== Pseudomonas aeruginosa PA2800 – VacJ family lipoprotein ==

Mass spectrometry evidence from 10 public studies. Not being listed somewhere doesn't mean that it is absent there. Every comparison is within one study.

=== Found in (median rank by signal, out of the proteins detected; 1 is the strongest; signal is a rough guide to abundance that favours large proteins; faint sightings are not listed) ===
  cultured cells (Pseudomonas aeruginosa with Pseudomonas phage phiKZ) | no. 440 of 3300 (1 study)
  cultured cells | no. 550 of 2800 (8 studies, middle half 410 to 970)
  intracellular in epithelial cells (Pseudomonas aeruginosa with Homo sapiens) | no. 750 of 4200 (1 study)

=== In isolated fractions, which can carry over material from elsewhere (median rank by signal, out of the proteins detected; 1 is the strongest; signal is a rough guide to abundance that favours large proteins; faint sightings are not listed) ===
  cultured cells, membranes | no. 38 of 430 (1 study)
  cultured cells, extracellular vesicles | no. 420 of 1500 (2 studies, 320 to 510)

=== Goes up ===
  carbenicillin (4 h) vs untreated 4 h control, in Pseudomonas aeruginosa clinical isolate LESB58 grown in cation-adjusted Mueller-Hinton broth: 1.6-fold (n=4)

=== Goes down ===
  oxaborole-resistant mutant 7 vs wild type, in Pseudomonas aeruginosa cultured in LB medium to early stationary phase: 1.6-fold (n=4)
  oxaborole-resistant mutant 11 vs wild type, in Pseudomonas aeruginosa cultured in LB medium to early stationary phase: 1.9-fold (n=4)